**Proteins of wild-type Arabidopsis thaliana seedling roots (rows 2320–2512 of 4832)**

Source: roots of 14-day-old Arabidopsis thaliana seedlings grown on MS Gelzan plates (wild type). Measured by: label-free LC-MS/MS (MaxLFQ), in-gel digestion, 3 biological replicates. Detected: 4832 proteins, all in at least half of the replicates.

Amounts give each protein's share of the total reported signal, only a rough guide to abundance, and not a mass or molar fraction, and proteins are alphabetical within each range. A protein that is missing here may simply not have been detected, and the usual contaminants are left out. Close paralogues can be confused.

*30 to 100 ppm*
3beta-hydroxysteroid-dehydrogenase/decarboxylase isoform 1 (3BETAHSD/D1); AP-1 complex subunit sigma-1 (AAP19-1); ABC transporter A family member 2 (ABCA2); Aspartyl protease AED3 (AED3); Probable aldo-keto reductase 2 (AGD2); Arabinogalactan O-methyltransferase 1 (AGM1); Aldehyde dehydrogenase family 3 member F1 (ALDH3F1); Aspartyl protease family protein 1 (APF1); modified transport to the vacuole 8, ADP-ribosylation factor like 5, ADP-ribosylation factor C1 (ARFC1); Asparagine synthetase [glutamine-hydrolyzing] 1 (ASN1); RmlC-like jelly roll fold protein (At1g19130); FAM91 carboxy-terminus protein (At1g35220); Uncharacterized protein At1g43690 (At1g43690).
Lectin-like protein At1g53070 (At1g53070); Small ribosomal subunit protein mS78 (rPPR3a) (At1g55890); Nucleolar protein (At1g63810); S5 DRBM domain-containing protein (At1g64880); Transducin family protein / WD-40 repeat family protein (At1g71840); At1g77670 (At1g77670); Probable eukaryotic translation initiation factor 5-2 (At1g77840); Large ribosomal subunit protein uL5m (At2g07725); Plant basic secretory protein (BSP) family protein (At2g15220); Expressed protein (At2g21440); Probable sarcosine oxidase (At2g24580); 3'-5' exonuclease domain-containing protein / K homology domain-containing protein / KH domain-containing protein (At2g25910); At2g28430/T1B3.5 (At2g28430).
Putative phospholipase (At2g39420); 6,7-dimethyl-8-ribityllumazine synthase, chloroplastic (At2g44050); Probable pre-mRNA-splicing factor ATP-dependent RNA helicase DEAH3 (At2g47250); ATP synthase E chain (At3g01130); Major facilitator superfamily protein (At3g01930); Alba DNA/RNA-binding protein (At3g07030); Fes1A (At3g09350); At3g17770 (At3g17770); UPF0481 protein At3g47200 (At3g47200); Uncharacterized protein (At3g50370); Eukaryotic aspartyl protease family protein (At3g51330); beta-galactosidase (At3g54440); Phosphoglycerate mutase family protein (At3g60440).
Probable methyltransferase PMT3 (At4g14360); glucose-6-phosphate 1-epimerase (At4g23730); 1-acylglycerol-3-phosphate O-acyltransferase (At4g24160); Large ribosomal subunit protein uL22c (At4g28360); Probable clathrin assembly protein At4g32285 (At4g32285); At4g33625 (At4g33625); Pantothenate kinase (At4g35360); Probable NAD(P)H dehydrogenase (quinone) FQR1-like 2 (At4g36750); (thale cress) hypothetical protein (At5g04830); Tropinone reductase homolog At5g06060 (At5g06060); Anamorsin homolog (At5g18400); Alpha/beta-Hydrolases superfamily protein (At5g20060); FAD/NAD(P)-binding oxidoreductase family protein (At5g22140).
AT5g23390/T32G24_2 (At5g23390); At5g24260 (At5g24260); Neurofilament light protein (At5g25070); 2-oxoglutarate (2OG) and Fe(II)-dependent oxygenase superfamily protein (At5g48020); Transmembrane protein (At5g58100); Malate dehydrogenase [NADP], chloroplastic (At5g58330); Probable sphingolipid transporter spinster homolog 2 (At5g64500); Protein BIIDXI (BDX); Beta-galactosidase 10 (BGAL10); Beta-galactosidase 8 (BGAL8); Beta-glucosidase 42 (BGLU42); Serine/threonine-protein kinase BSK2 (BSK2); Serine/threonine-protein phosphatase BSL3 (BSL3).
Protein C2-DOMAIN ABA-RELATED 10 (CAR10); Serine/threonine-protein kinase 52 (CBC2); Cellulose synthase A catalytic subunit 6 [UDP-forming] (CESA6); CRM-domain containing factor CFM3B, chloroplastic (CFM3B); Casein kinase 1-like protein 2 (CKL2); Chloride channel protein CLC-c (CLC-C); Clathrin light chain 2 (CLC2); ATP-dependent Clp protease proteolytic subunit-related protein 3, chloroplastic (CLPR3); Conserved oligomeric Golgi complex subunit 1 (COG1); Conserved oligomeric Golgi complex subunit 7 (COG7); Calcium-dependent protein kinase 1 (CPK1); Calcium-dependent protein kinase 4 (CPK4); 10 kDa chaperonin, mitochondrial (CPN10).
Cleavage and polyadenylation specificity factor subunit 3-I (CPSF73-I); COP9 signalosome complex subunit 1 (CSN1); Cold shock protein 1 (CSP1); Cytochrome P450 71B37 (CYP71B37); Cytochrome b5 isoform B (CYTB5-B); Protease Do-like 9 (DEGP9); Derlin-1 (DER1); Derlin-2.1 (DER2.1); NEDD8-activating enzyme E1 catalytic subunit (ECR1); EH domain-containing protein 1 (EHD1); Elongator complex protein 1 (ELP1); Pentatricopeptide repeat-containing protein At3g49240, mitochondrial (EMB1796); EMBRYO DEFECTIVE 2444 (EMB2444).
Expansin-like A1 (EXLA1); Protein EXORDIUM (EXO); Expansin-B3 (EXPB3); FHA domain-containing protein FHA2 (FHA2); Protein farnesyltransferase/geranylgeranyltransferase type-1 subunit alpha (FTA); Cell division protein FtsZ homolog 2-1, chloroplastic (FTSZ2-1); Gamma carbonic anhydrase-like 2, mitochondrial (GAMMACAL2); Galacturonosyltransferase 8 (GAUT8); GLABRA2 expression modulator (GEM); ATPase GET3C (GET3C); Gamma-glutamyl peptidase 3 (GGP3); Indole-3-acetic acid-amido synthetase GH3.15 (GH3.15); ARF guanine-nucleotide exchange factor GNL1 (GNL1).
Glutathione S-transferase L3 (GSTL3); Glutathione S-transferase U17 (GSTU17); DNA gyrase subunit B, chloroplastic (GYRBC); Histone deacetylase 15 (HDA15); Histone deacetylase HDT1 (HDT1); Delta-aminolevulinic acid dehydratase 1, chloroplastic (HEMB1); HIPL1 protein (HIPL1); Hypersensitive-induced response protein 4 (HIR4); ATP phosphoribosyltransferase 2, chloroplastic (HISN1B); Large ribosomal subunit protein uL14mz (HLP); E3 ubiquitin-protein ligase HOS1 (HOS1); HYPOXIA RESPONSE UNKNOWN PROTEIN 54 (HUP54); Peroxisomal isocitrate dehydrogenase [NADP] (ICDH).
IAA-amino acid hydrolase ILR1-like 2 (ILL2); 2-isopropylmalate synthase 1, chloroplastic (IPMS1); Isoamylase 3, chloroplastic (ISA3); Inositol 1,3,4-trisphosphate 5/6-kinase 4 (ITPK4); E3 ubiquitin-protein ligase KEG (KEG); SNARE-interacting protein KEULE (KEU); Kinesin-like protein KIN-14A (KIN14A); Endoglucanase 25 (KOR); La-related protein 1A (LARP1A); Photosystem I chlorophyll a/b-binding protein 3-1, chloroplastic (LHCA3); Heterogeneous nuclear ribonucleoprotein Q (LIF2); Lipoyl synthase, chloroplastic (LIP1P); Methylthioalkylmalate synthase 1, chloroplastic (MAM1).
Monolignol oxidoreductase AtBBE-like 15 (MEE23); Methylesterase 2 (MES2); MAG2-interacting protein 2 (MIP2); Mitochondrial Rho GTPase 2 (MIRO2); Transportin MOS14 (MOS14); Mitochondrial pyruvate carrier 4 (MPC4); mitochondrial ribosomal protein L11 (MRPL11); Protein MODIFIED TRANSPORT TO THE VACUOLE 1 (MTV1); Nicotinate phosphoribosyltransferase 1 (NAPRT1); Nucleoside diphosphate kinase II, chloroplastic (NDPK2); Small ribosomal subunit protein mS77 (rPPR2) (NFD5); Nudix hydrolase 7 (NUDT7); Nuclear pore complex protein NUP133 (NUP133).
Nuclear pore complex protein NUP160 (NUP160); Nuclear pore complex protein NUP93A (NUP93A); Outer envelope pore protein 37, chloroplastic (OEP37); Protein unc-13 homolog (PATROL1); Proteasome subunit beta type-7-A (PBB1); Peroxidase 71 (PER71); ATP-dependent 6-phosphofructokinase 6 (PFK6); Polygalacturonase Clade F 5 (PGF5); Phosphoglucomutase, chloroplastic (PGMP); Universal stress protein PHOS34 (PHOS34); Auxin efflux carrier component 1 (PIN1); protein phosphatase methylesterase (PMES); Photosynthetic NDH subunit of lumenal location 5, chloroplastic (PNSL5).
DNA polymerase delta catalytic subunit (POLD1); Protochlorophyllide reductase B, chloroplastic (PORB); Protein PHLOEM PROTEIN 2-LIKE A8 (PP2A8); Probable histone-arginine methyltransferase 1.4 (PRMT14); Phosphoserine phosphatase, chloroplastic (PSP); Polyadenylate-binding protein RBP47B (RBP47B); DEAD-box ATP-dependent RNA helicase 7 (RH7); DEAD-box ATP-dependent RNA helicase 9, mitochondrial (RH9); Protein RISC-INTERACTING CLEARING 3'-5' EXORIBONUCLEASE 2 (RICE2); Large ribosomal subunit protein eL33z (RPL35AB); Protein RESTRICTED TEV MOVEMENT 2 (RTM2); Glycine-rich RNA-binding protein RZ1C (RZ1C); Phosphoinositide phosphatase SAC3 (SAC3).
3'(2'),5'-bisphosphate nucleotidase 1 (SAL1); Cytosolic sulfotransferase 8 (SOT8); FACT complex subunit SPT16 (SPT16); Transcription elongation factor SPT6 homolog (SPT6); Signal recognition particle 9 kDa protein (SRP9); Asparagine--tRNA ligase, cytoplasmic 2 (SYNC2); Syntaxin-132 (SYP132); Syntaxin-71 (SYP71); Bifunctional TH2 protein, mitochondrial (TH2); Mitochondrial import inner membrane translocase subunit TIM23-2 (TIM23-2); Mitochondrial import inner membrane translocase subunit TIM50 (TIM50); Transmembrane 9 superfamily member 11 (TMN11); Translocase of chloroplast 132, chloroplastic (TOC132).
TOM1-like protein 1 (TOL1); Terpenoid synthase 25 (TPS25); Probable alpha,alpha-trehalose-phosphate synthase [UDP-forming] 8 (TPS8); TRAPPC13; Thioredoxin M2, chloroplastic (TRXM2); Vacuolar protein sorting-associated protein 35A (VPS35A); Vacuolar protein sorting-associated protein 45 homolog (VPS45); Vegetative Storage Protein 3 (VSP3); 2-methyl-6-phytyl-1,4-hydroquinone methyltransferase, chloroplastic (VTE3); Single-stranded DNA-binding protein WHY1, chloroplastic (WHY1); Arabinosyltransferase XEG113 (XEG113).